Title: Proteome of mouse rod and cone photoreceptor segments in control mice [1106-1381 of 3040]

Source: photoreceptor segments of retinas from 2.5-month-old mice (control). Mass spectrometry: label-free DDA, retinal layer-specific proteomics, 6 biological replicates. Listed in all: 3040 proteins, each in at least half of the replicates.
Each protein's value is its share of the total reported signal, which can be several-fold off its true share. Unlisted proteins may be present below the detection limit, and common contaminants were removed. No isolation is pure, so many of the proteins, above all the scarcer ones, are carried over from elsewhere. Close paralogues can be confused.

1106. Psmb2 Proteasome subunit beta type-2 [Q9R1P3]: 61 ppm
1107. Ndrg1 Protein NDRG1 [Q62433]: 61 ppm
1108. Gphn Gephyrin [Q8BUV3]: 61 ppm
1109. Rab5b Ras-related protein Rab-5B [P61021]: 61 ppm
1110. Bphl Serine hydrolase BPHL [Q8R164]: 60 ppm
1111. Mpdz Multiple PDZ domain protein [Q8VBX6]: 60 ppm
1112. Aip AH receptor-interacting protein [O08915]: 60 ppm
1113. Ndufb9 NADH dehydrogenase [ubiquinone] 1 beta subcomplex subunit 9 [Q9CQJ8]: 60 ppm
1114. Pmm1 Phosphomannomutase 1 [O35621]: 60 ppm
1115. Dhdh Trans-1,2-dihydrobenzene-1,2-diol dehydrogenase [Q9DBB8]: 60 ppm
1116. Slc1a2 Excitatory amino acid transporter 2 [P43006]: 60 ppm
1117. Wdr12 Ribosome biogenesis protein WDR12 [Q9JJA4]: 59 ppm
1118. Wdr47 WD repeat-containing protein 47 [Q8CGF6]: 59 ppm
1119. Mtnd5 NADH-ubiquinone oxidoreductase chain 5 [P03921]: 59 ppm
1120. Marchf5 E3 ubiquitin-protein ligase MARCHF5 [Q3KNM2]: 59 ppm
1121. Uqcrq Cytochrome b-c1 complex subunit 8 [Q9CQ69]: 59 ppm
1122. Shmt2 Serine hydroxymethyltransferase, mitochondrial [Q9CZN7]: 59 ppm
1123. Ak2 Adenylate kinase 2, mitochondrial [Q9WTP6]: 59 ppm
1124. Nptn Neuroplastin [P97300]: 59 ppm
1125. Necap1 Adaptin ear-binding coat-associated protein 1 [Q9CR95]: 59 ppm
1126. Nit2 Omega-amidase NIT2 [Q9JHW2]: 59 ppm
1127. Snrpb2 U2 small nuclear ribonucleoprotein B'' [Q9CQI7]: 59 ppm
1128. Pdap1 28 kDa heat- and acid-stable phosphoprotein [Q3UHX2]: 58 ppm
1129. Pcif1 mRNA (2'-O-methyladenosine-N(6)-)-methyltransferase [P59114]: 58 ppm
1130. Clns1a Methylosome subunit pICln [Q61189]: 58 ppm
1131. Add1 Alpha-adducin [Q9QYC0]: 58 ppm
1132. Hsd17b8 (3R)-3-hydroxyacyl-CoA dehydrogenase [P50171]: 58 ppm
1133. Rbm3 RNA-binding protein 3 [O89086]: 58 ppm
1134. Ndufb10 NADH dehydrogenase [ubiquinone] 1 beta subcomplex subunit 10 [Q9DCS9]: 58 ppm
1135. Sgtb Small glutamine-rich tetratricopeptide repeat-containing protein beta [Q8VD33]: 58 ppm
1136. Pithd1 PITH domain-containing protein 1 [Q8BWR2]: 58 ppm
1137. Nr2e3 Photoreceptor-specific nuclear receptor [Q9QXZ7]: 58 ppm
1138. Sirt2 NAD-dependent protein deacetylase sirtuin-2 [Q8VDQ8]: 58 ppm
1139. Ubqln2 Ubiquilin-2 [Q9QZM0]: 57 ppm
1140. Gpsm2 G-protein-signaling modulator 2 [Q8VDU0]: 57 ppm
1141. Prmt5 Protein arginine N-methyltransferase 5 [Q8CIG8]: 57 ppm
1142. Uchl3 Ubiquitin carboxyl-terminal hydrolase isozyme L3 [Q9JKB1]: 57 ppm
1143. Cryz Quinone oxidoreductase [P47199]: 57 ppm
1144. Rabep1 Rab GTPase-binding effector protein 1 [O35551]: 57 ppm
1145. Slc25a10 Mitochondrial dicarboxylate carrier [Q9QZD8]: 57 ppm
1146. Rbm8a RNA-binding protein 8A [Q9CWZ3]: 57 ppm
1147. Tkfc Triokinase/FMN cyclase [Q8VC30]: 56 ppm
1148. Kcnj13 Inward rectifier potassium channel 13 [P86046]: 56 ppm
1149. Ttc7b Tetratricopeptide repeat protein 7B [E9Q6P5]: 56 ppm
1150. Nt5c3a Cytosolic 5'-nucleotidase 3A [Q9D020]: 56 ppm
1151. Rbm14 RNA-binding protein 14 [Q8C2Q3]: 56 ppm
1152. Arfgap2 ADP-ribosylation factor GTPase-activating protein 2 [Q99K28]: 56 ppm
1153. Slc25a33 Solute carrier family 25 member 33 [Q3TZX3]: 56 ppm
1154. Memo1 Protein MEMO1 [Q91VH6]: 56 ppm
1155. Gps1 COP9 signalosome complex subunit 1 [Q99LD4]: 55 ppm
1156. Rab1b Ras-related protein Rab-1B [Q9D1G1]: 55 ppm
1157. Ddx3x ATP-dependent RNA helicase DDX3X [Q62167]: 55 ppm
1158. Rpgrip1 X-linked retinitis pigmentosa GTPase regulator-interacting protein 1 [Q9EPQ2]: 55 ppm
1159. Ube2l3 Ubiquitin-conjugating enzyme E2 L3 [P68037]: 55 ppm
1160. Crlf3 Cytokine receptor-like factor 3 [Q9Z2L7]: 55 ppm
1161. Eif3e Eukaryotic translation initiation factor 3 subunit E [P60229]: 55 ppm
1162. Dnajc8 DnaJ homolog subfamily C member 8 [Q6NZB0]: 55 ppm
1163. Api5 Apoptosis inhibitor 5 [O35841]: 55 ppm
1164. Paics Bifunctional phosphoribosylaminoimidazole carboxylase/phosphoribosylaminoimidazole succinocarboxamide synthetase [Q9DCL9]: 54 ppm
1165. Camk1d Calcium/calmodulin-dependent protein kinase type 1D [Q8BW96]: 54 ppm
1166. Xpo1 Exportin-1 [Q6P5F9]: 54 ppm
1167. Rab5a Ras-related protein Rab-5A [Q9CQD1]: 54 ppm
1168. Gtf2i General transcription factor II-I [Q9ESZ8]: 54 ppm
1169. Tmlhe Trimethyllysine dioxygenase, mitochondrial [Q91ZE0]: 54 ppm
1170. Rac1 Ras-related C3 botulinum toxin substrate 1 [P63001]: 54 ppm
1171. Nans N-acetylneuraminate-9-phosphate synthase [Q99J77]: 54 ppm
1172. Nhlrc2 NHL repeat-containing protein 2 [Q8BZW8]: 54 ppm
1173. Nrf1 Nuclear respiratory factor 1 [Q9WU00]: 54 ppm
1174. Nutf2 Nuclear transport factor 2 [P61971]: 54 ppm
1175. Csnk2b Casein kinase II subunit beta [P67871]: 54 ppm
1176. Macf1 Microtubule-actin cross-linking factor 1, isoforms 1/2/3/4 [Q9QXZ0]: 53 ppm
1177. Bcl2l13 Bcl-2-like protein 13 [P59017]: 53 ppm
1178. Pin1 Peptidyl-prolyl cis-trans isomerase NIMA-interacting 1 [Q9QUR7]: 53 ppm
1179. Aldh3a2 Aldehyde dehydrogenase family 3 member A2 [P47740]: 53 ppm
1180. Anxa6 Annexin A6 [P14824]: 53 ppm
1181. Smarcb1 SWI/SNF-related matrix-associated actin-dependent regulator of chromatin subfamily B member 1 [Q9Z0H3]: 53 ppm
1182. Crk Adapter molecule crk [Q64010]: 53 ppm
1183. Rad23a UV excision repair protein RAD23 homolog A [P54726]: 53 ppm
1184. Timmdc1 Complex I assembly factor TIMMDC1, mitochondrial [Q8BUY5]: 53 ppm
1185. Nipsnap3b Protein NipSnap homolog 3B [Q9CQE1]: 53 ppm
1186. Rpl18 Large ribosomal subunit protein eL18 [P35980]: 53 ppm
1187. Ap1m1 AP-1 complex subunit mu-1 [P35585]: 52 ppm
1188. Stard10 START domain-containing protein 10 [Q9JMD3]: 52 ppm
1189. Rngtt mRNA-capping enzyme [O55236]: 52 ppm
1190. Actl6a Actin-like protein 6A [Q9Z2N8]: 52 ppm
1191. Lypla1 Acyl-protein thioesterase 1 [P97823]: 52 ppm
1192. Rpl15 Large ribosomal subunit protein eL15 [Q9CZM2]: 52 ppm
1193. Rnh1 Ribonuclease inhibitor [Q91VI7]: 52 ppm
1194. Raly RNA-binding protein Raly [Q64012]: 52 ppm
1195. Tmem63b Mechanosensitive cation channel TMEM63B [Q3TWI9]: 52 ppm
1196. Hmgn5 High mobility group nucleosome-binding domain-containing protein 5 [Q9JL35]: 51 ppm
1197. Atp5me ATP synthase F(0) complex subunit e, mitochondrial [Q06185]: 51 ppm
1198. Maip1 m-AAA protease-interacting protein 1, mitochondrial [Q8BHE8]: 51 ppm
1199. Prkar1a cAMP-dependent protein kinase type I-alpha regulatory subunit [Q9DBC7]: 51 ppm
1200. Ap1g1 AP-1 complex subunit gamma-1 [P22892]: 51 ppm
1201. Sec23a Protein transport protein Sec23A [Q01405]: 51 ppm
1202. Txnrd2 Thioredoxin reductase 2, mitochondrial [Q9JLT4]: 51 ppm
1203. Gfm1 Elongation factor G, mitochondrial [Q8K0D5]: 51 ppm
1204. Vps35 Vacuolar protein sorting-associated protein 35 [Q9EQH3]: 51 ppm
1205. Ppp3r1 Calcineurin subunit B type 1 [Q63810]: 51 ppm
1206. Mybbp1a Myb-binding protein 1A [Q7TPV4]: 51 ppm
1207. U2surp U2 snRNP-associated SURP motif-containing protein [Q6NV83]: 51 ppm
1208. Phyhipl Phytanoyl-CoA hydroxylase-interacting protein-like [Q8BGT8]: 51 ppm
1209. Arfgef1 Brefeldin A-inhibited guanine nucleotide-exchange protein 1 [G3X9K3]: 51 ppm
1210. Stk39 STE20/SPS1-related proline-alanine-rich protein kinase [Q9Z1W9]: 51 ppm
1211. Dnajc9 DnaJ homolog subfamily C member 9 [Q91WN1]: 50 ppm
1212. Timm50 Mitochondrial import inner membrane translocase subunit TIM50 [Q9D880]: 50 ppm
1213. Eml3 Echinoderm microtubule-associated protein-like 3 [Q8VC03]: 50 ppm
1214. Ak3 GTP:AMP phosphotransferase AK3, mitochondrial [Q9WTP7]: 50 ppm
1215. Naa15 N-alpha-acetyltransferase 15, NatA auxiliary subunit [Q80UM3]: 50 ppm
1216. Ppp3cb Serine/threonine-protein phosphatase 2B catalytic subunit beta isoform [P48453]: 50 ppm
1217. Dync1li2 Cytoplasmic dynein 1 light intermediate chain 2 [Q6PDL0]: 50 ppm
1218. Pitpnb Phosphatidylinositol transfer protein beta isoform [P53811]: 50 ppm
1219. Dsp Desmoplakin [E9Q557]: 50 ppm
1220. Tmem30a Cell cycle control protein 50A [Q8VEK0]: 50 ppm
1221. Ewsr1 RNA-binding protein EWS [Q61545]: 50 ppm
1222. Dido1 Death-inducer obliterator 1 [Q8C9B9]: 50 ppm
1223. Por NADPH--cytochrome P450 reductase [P37040]: 50 ppm
1224. Man2a2 Alpha-mannosidase 2x [Q8BRK9]: 50 ppm
1225. Ppp6r3 Serine/threonine-protein phosphatase 6 regulatory subunit 3 [Q922D4]: 50 ppm
1226. Ap2a1 AP-2 complex subunit alpha-1 [P17426]: 49 ppm
1227. Pmpca Mitochondrial-processing peptidase subunit alpha [Q9DC61]: 49 ppm
1228. Pacs1 Phosphofurin acidic cluster sorting protein 1 [Q8K212]: 49 ppm
1229. Srrt Serrate RNA effector molecule homolog [Q99MR6]: 49 ppm
1230. Ppm1a Protein phosphatase 1A [P49443]: 49 ppm
1231. Smu1 WD40 repeat-containing protein SMU1 [Q3UKJ7]: 49 ppm
1232. Magohb Protein mago nashi homolog 2 [Q9CQL1]: 49 ppm
1233. Kif2a Kinesin-like protein KIF2A [P28740]: 49 ppm
1234. Arl8b ADP-ribosylation factor-like protein 8B [Q9CQW2]: 48 ppm
1235. Pgm2l1 Glucose 1,6-bisphosphate synthase [Q8CAA7]: 48 ppm
1236. Slmap Sarcolemmal membrane-associated protein [Q3URD3]: 48 ppm
1237. Cbx3 Chromobox protein homolog 3 [P23198]: 48 ppm
1238. Gcat 2-amino-3-ketobutyrate coenzyme A ligase, mitochondrial [O88986]: 48 ppm
1239. Zmym2 Zinc finger MYM-type protein 2 [Q9CU65]: 48 ppm
1240. Pip4k2c Phosphatidylinositol 5-phosphate 4-kinase type-2 gamma [Q91XU3]: 48 ppm
1241. Ptpn11 Tyrosine-protein phosphatase non-receptor type 11 [P35235]: 48 ppm
1242. Rab5c Ras-related protein Rab-5C [P35278]: 48 ppm
1243. Slc6a6 Sodium- and chloride-dependent taurine transporter [O35316]: 48 ppm
1244. Pc Pyruvate carboxylase, mitochondrial [Q05920]: 48 ppm
1245. Pdxp Chronophin [P60487]: 48 ppm
1246. Atp1b1 Sodium/potassium-transporting ATPase subunit beta-1 [P14094]: 48 ppm
1247. Cnrip1 CB1 cannabinoid receptor-interacting protein 1 [Q5M8N0]: 47 ppm
1248. Plaa Phospholipase A-2-activating protein [P27612]: 47 ppm
1249. Usp4 Ubiquitin carboxyl-terminal hydrolase 4 [P35123]: 47 ppm
1250. Xrn2 5'-3' exoribonuclease 2 [Q9DBR1]: 47 ppm
1251. Rhoa Transforming protein RhoA [Q9QUI0]: 47 ppm
1252. Isyna1 Inositol-3-phosphate synthase 1 [Q9JHU9]: 47 ppm
1253. Eif5 Eukaryotic translation initiation factor 5 [P59325]: 47 ppm
1254. Lamtor3 Ragulator complex protein LAMTOR3 [O88653]: 47 ppm
1255. Dcaf8 DDB1- and CUL4-associated factor 8 [Q8N7N5]: 47 ppm
1256. Icmt Protein-S-isoprenylcysteine O-methyltransferase [Q9EQK7]: 47 ppm
1257. Akr1e2 1,5-anhydro-D-fructose reductase [Q9DCT1]: 47 ppm
1258. Etf1 Eukaryotic peptide chain release factor subunit 1 [Q8BWY3]: 47 ppm
1259. Napb Beta-soluble NSF attachment protein [P28663]: 47 ppm
1260. Tbl2 Transducin beta-like protein 2 [Q9R099]: 46 ppm
1261. Tmem67 Meckelin [Q8BR76]: 46 ppm
1262. Khsrp Far upstream element-binding protein 2 [Q3U0V1]: 46 ppm
1263. Tm9sf3 Transmembrane 9 superfamily member 3 [Q9ET30]: 46 ppm
1264. Clic1 Chloride intracellular channel protein 1 [Q9Z1Q5]: 46 ppm
1265. Srprb Signal recognition particle receptor subunit beta [P47758]: 46 ppm
1266. Them4 Acyl-coenzyme A thioesterase THEM4 [Q3UUI3]: 46 ppm
1267. Hdgfl3 Hepatoma-derived growth factor-related protein 3 [Q9JMG7]: 46 ppm
1268. Bcs1l Mitochondrial chaperone BCS1 [Q9CZP5]: 46 ppm
1269. Gpkow G-patch domain and KOW motifs-containing protein [Q56A08]: 46 ppm
1270. Gnai2 Guanine nucleotide-binding protein G(i) subunit alpha-2 [P08752]: 45 ppm
1271. Lca5 Lebercilin [Q80ST9]: 45 ppm
1272. Ndufb4 NADH dehydrogenase [ubiquinone] 1 beta subcomplex subunit 4 [Q9CQC7]: 45 ppm
1273. Aldh18a1 Delta-1-pyrroline-5-carboxylate synthase [Q9Z110]: 45 ppm
1274. Ciapin1 Anamorsin [Q8WTY4]: 45 ppm
1275. Nckap1 Nck-associated protein 1 [P28660]: 45 ppm
1276. Ndufb8 NADH dehydrogenase [ubiquinone] 1 beta subcomplex subunit 8, mitochondrial [Q9D6J5]: 45 ppm
1277. L2hgdh L-2-hydroxyglutarate dehydrogenase, mitochondrial [Q91YP0]: 45 ppm
1278. Eps15l1 Epidermal growth factor receptor substrate 15-like 1 [Q60902]: 45 ppm
1279. Snrnp70 U1 small nuclear ribonucleoprotein 70 kDa [Q62376]: 45 ppm
1280. Bag6 Large proline-rich protein BAG6 [Q9Z1R2]: 45 ppm
1281. Ccdc177 Coiled-coil domain-containing protein 177 [Q3UHB8]: 45 ppm
1282. Dip2b Disco-interacting protein 2 homolog B [Q3UH60]: 45 ppm
1283. Ubr4 E3 ubiquitin-protein ligase UBR4 [A2AN08]: 44 ppm
1284. Ank2 Ankyrin-2 [Q8C8R3]: 44 ppm
1285. Smarca5 SWI/SNF-related matrix-associated actin-dependent regulator of chromatin subfamily A member 5 [Q91ZW3]: 44 ppm
1286. Nxnl1 Nucleoredoxin-like protein 1 [Q8VC33]: 44 ppm
1287. Add3 Gamma-adducin [Q9QYB5]: 44 ppm
1288. Alb Albumin [P07724]: 44 ppm
1289. Emc1 ER membrane protein complex subunit 1 [Q8C7X2]: 44 ppm
1290. Ethe1 Persulfide dioxygenase ETHE1, mitochondrial [Q9DCM0]: 44 ppm
1291. Thumpd1 THUMP domain-containing protein 1 [Q99J36]: 43 ppm
1292. Ociad1 OCIA domain-containing protein 1 [Q9CRD0]: 43 ppm
1293. Glrx3 Glutaredoxin-3 [Q9CQM9]: 43 ppm
1294. Dnaja1 DnaJ homolog subfamily A member 1 [P63037]: 43 ppm
1295. Fdps Farnesyl pyrophosphate synthase [Q920E5]: 43 ppm
1296. Fis1 Mitochondrial fission 1 protein [Q9CQ92]: 43 ppm
1297. Hsdl2 Hydroxysteroid dehydrogenase-like protein 2 [Q2TPA8]: 43 ppm
1298. Pi4ka Phosphatidylinositol 4-kinase alpha [E9Q3L2]: 43 ppm
1299. Ubqln1 Ubiquilin-1 [Q8R317]: 43 ppm
1300. Srsf6 Serine/arginine-rich splicing factor 6 [Q3TWW8]: 42 ppm
1301. Eif2b4 Translation initiation factor eIF2B subunit delta [Q61749]: 42 ppm
1302. Glb1l2 Beta-galactosidase-1-like protein 2 [Q3UPY5]: 42 ppm
1303. Tbcc Tubulin-specific chaperone C [Q8VCN9]: 42 ppm
1304. Rbm39 RNA-binding protein 39 [Q8VH51]: 42 ppm
1305. Sec31a Protein transport protein Sec31A [Q3UPL0]: 42 ppm
1306. Clpx ATP-dependent clpX-like chaperone, mitochondrial [Q9JHS4]: 42 ppm
1307. Apex1 DNA repair nuclease/redox regulator APEX1 [P28352]: 42 ppm
1308. Atox1 Copper transport protein ATOX1 [O08997]: 42 ppm
1309. Nfu1 NFU1 iron-sulfur cluster scaffold homolog, mitochondrial [Q9QZ23]: 42 ppm
1310. Pdxk Pyridoxal kinase [Q8K183]: 42 ppm
1311. Ptpmt1 Phosphatidylglycerophosphatase and protein-tyrosine phosphatase 1 [Q66GT5]: 42 ppm
1312. Ap2s1 AP-2 complex subunit sigma [P62743]: 42 ppm
1313. Ndufa2 NADH dehydrogenase [ubiquinone] 1 alpha subcomplex subunit 2 [Q9CQ75]: 41 ppm
1314. Trafd1 TRAF-type zinc finger domain-containing protein 1 [Q3UDK1]: 41 ppm
1315. Mylk Myosin light chain kinase, smooth muscle [Q6PDN3]: 41 ppm
1316. Acadsb Short/branched chain specific acyl-CoA dehydrogenase, mitochondrial [Q9DBL1]: 41 ppm
1317. Sgta Small glutamine-rich tetratricopeptide repeat-containing protein alpha [Q8BJU0]: 41 ppm
1318. Pccb Propionyl-CoA carboxylase beta chain, mitochondrial [Q99MN9]: 41 ppm
1319. Rsl1d1 Ribosomal L1 domain-containing protein 1 [Q8BVY0]: 41 ppm
1320. Hint2 Adenosine 5'-monophosphoramidase HINT2 [Q9D0S9]: 41 ppm
1321. Endog Endonuclease G, mitochondrial [O08600]: 41 ppm
1322. Vps36 Vacuolar protein-sorting-associated protein 36 [Q91XD6]: 41 ppm
1323. Snx12 Sorting nexin-12 [O70493]: 41 ppm
1324. Srp68 Signal recognition particle subunit SRP68 [Q8BMA6]: 41 ppm
1325. Gk Glycerol kinase [Q64516]: 41 ppm
1326. Tjp1 Tight junction protein 1 [P39447]: 41 ppm
1327. Ddi2 Protein DDI1 homolog 2 [A2ADY9]: 40 ppm
1328. Ndufa7 NADH dehydrogenase [ubiquinone] 1 alpha subcomplex subunit 7 [Q9Z1P6]: 40 ppm
1329. Tsr2 Pre-rRNA-processing protein TSR2 homolog [Q8C8T8]: 40 ppm
1330. Lancl2 LanC-like protein 2 [Q9JJK2]: 40 ppm
1331. Mydgf Myeloid-derived growth factor [Q9CPT4]: 40 ppm
1332. Lzic Protein LZIC [Q8K3C3]: 40 ppm
1333. Actr10 Actin-related protein 10 [Q9QZB7]: 40 ppm
1334. Padi2 Protein-arginine deiminase type-2 [Q08642]: 40 ppm
1335. Zc3h15 Zinc finger CCCH domain-containing protein 15 [Q3TIV5]: 40 ppm
1336. Cabp4 Calcium-binding protein 4 [Q8VHC5]: 40 ppm
1337. Ubap2l Ubiquitin-associated protein 2-like [Q80X50]: 40 ppm
1338. Fahd1 Oxaloacetate tautomerase FAHD1, mitochondrial [Q8R0F8]: 40 ppm
1339. Klhl36 Kelch-like protein 36 [Q8R124]: 40 ppm
1340. Ndufb7 NADH dehydrogenase [ubiquinone] 1 beta subcomplex subunit 7 [Q9CR61]: 40 ppm
1341. Map2k6 Dual specificity mitogen-activated protein kinase kinase 6 [P70236]: 40 ppm
1342. Ppp2r5e Serine/threonine-protein phosphatase 2A 56 kDa regulatory subunit epsilon isoform [Q61151]: 39 ppm
1343. Mogs Mannosyl-oligosaccharide glucosidase [Q80UM7]: 39 ppm
1344. Pcmt1 Protein-L-isoaspartate(D-aspartate) O-methyltransferase [P23506]: 39 ppm
1345. Dbi Acyl-CoA-binding protein [P31786]: 39 ppm
1346. Ccdc9 Coiled-coil domain-containing protein 9 [Q8VC31]: 39 ppm
1347. Anp32b Acidic leucine-rich nuclear phosphoprotein 32 family member B [Q9EST5]: 39 ppm
1348. Hspa14 Heat shock 70 kDa protein 14 [Q99M31]: 39 ppm
1349. Sv2b Synaptic vesicle glycoprotein 2B [Q8BG39]: 39 ppm
1350. Spag7 Sperm-associated antigen 7 [Q7TNE3]: 39 ppm
1351. Dnajb11 DnaJ homolog subfamily B member 11 [Q99KV1]: 39 ppm
1352. Clasp1 CLIP-associating protein 1 [Q80TV8]: 39 ppm
1353. Dnajb1 DnaJ homolog subfamily B member 1 [Q9QYJ3]: 39 ppm
1354. Prrc2c Protein PRRC2C [Q3TLH4]: 39 ppm
1355. Hadh Hydroxyacyl-coenzyme A dehydrogenase, mitochondrial [Q61425]: 39 ppm
1356. Lman2 Vesicular integral-membrane protein VIP36 [Q9DBH5]: 39 ppm
1357. Myl12b Myosin regulatory light chain 12B [Q3THE2]: 39 ppm
1358. Rab6a Ras-related protein Rab-6A [P35279]: 39 ppm
1359. Ndufab1 Acyl carrier protein, mitochondrial [Q9CR21]: 39 ppm
1360. Stt3b Dolichyl-diphosphooligosaccharide--protein glycosyltransferase subunit STT3B [Q3TDQ1]: 39 ppm
1361. Macroh2a2 Core histone macro-H2A.2 [Q8CCK0]: 38 ppm
1362. Map2k1 Dual specificity mitogen-activated protein kinase kinase 1 [P31938]: 38 ppm
1363. Pls3 Plastin-3 [Q99K51]: 38 ppm
1364. Cdc5l Cell division cycle 5-like protein [Q6A068]: 38 ppm
1365. Agk Acylglycerol kinase, mitochondrial [Q9ESW4]: 38 ppm
1366. Myo5a Unconventional myosin-Va [Q99104]: 38 ppm
1367. Dpysl5 Dihydropyrimidinase-related protein 5 [Q9EQF6]: 38 ppm
1368. Snx27 Sorting nexin-27 [Q3UHD6]: 38 ppm
1369. Eif2a Eukaryotic translation initiation factor 2A [Q8BJW6]: 38 ppm
1370. Ppil1 Peptidyl-prolyl cis-trans isomerase-like 1 [Q9D0W5]: 37 ppm
1371. Nop56 Nucleolar protein 56 [Q9D6Z1]: 37 ppm
1372. Galk1 Galactokinase [Q9R0N0]: 37 ppm
1373. Arl13b ADP-ribosylation factor-like protein 13B [Q640N2]: 37 ppm
1374. Sdhc Succinate dehydrogenase cytochrome b560 subunit, mitochondrial [Q9CZB0]: 37 ppm
1375. Tm9sf2 Transmembrane 9 superfamily member 2 [P58021]: 37 ppm
1376. Chd4 Chromodomain-helicase-DNA-binding protein 4 [Q6PDQ2]: 37 ppm
1377. Hnrnpdl Heterogeneous nuclear ribonucleoprotein D-like [Q9Z130]: 37 ppm
1378. Acin1 Apoptotic chromatin condensation inducer in the nucleus [Q9JIX8]: 37 ppm
1379. Cntn1 Contactin-1 [P12960]: 37 ppm
1380. Ccdc126 Coiled-coil domain-containing protein 126 [Q8BIS8]: 37 ppm
1381. Ap3d1 AP-3 complex subunit delta-1 [O54774]: 37 ppm